BT_0646 (OMP_b-brl_2 domain-containing protein), Bacteroides thetaiotaomicron [Q8AA19]

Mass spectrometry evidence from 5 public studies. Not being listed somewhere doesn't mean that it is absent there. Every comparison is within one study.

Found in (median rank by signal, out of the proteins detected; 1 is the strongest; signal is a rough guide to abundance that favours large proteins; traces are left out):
  cultured cells  #140 of 2000 (3 studies, 120 to 1300)
  cultured cells (Bacteroides thetaiotaomicron with Agathobacter rectalis)  #1100 of 2000 (1 study)

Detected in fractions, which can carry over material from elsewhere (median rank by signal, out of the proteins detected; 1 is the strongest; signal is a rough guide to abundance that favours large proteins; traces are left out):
  cultured cells, outer membrane vesicles  #32 of 760 (1 study)
  cultured cells, membranes  #100 of 3200 (1 study)

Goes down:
  glucose-6-phosphate dehydrogenase (BT1221) deletion vs wild type [outer membrane vesicles from cultures of Bacteroides thetaiotaomicron VPI-5482]: 1.6-fold (n=5)
  BT1221 (G6PDH) deletion vs wild type [whole cells of Bacteroides thetaiotaomicron VPI-5482]: 1.7-fold (n=6)
  rokA (glucokinase) deletion vs wild type [whole cells of Bacteroides thetaiotaomicron VPI-5482]: 1.5-fold (n=5)
  rokA deletion in ppGpp0 background vs ppGpp0 alone [whole cells of Bacteroides thetaiotaomicron VPI-5482]: 1.8-fold (n=6)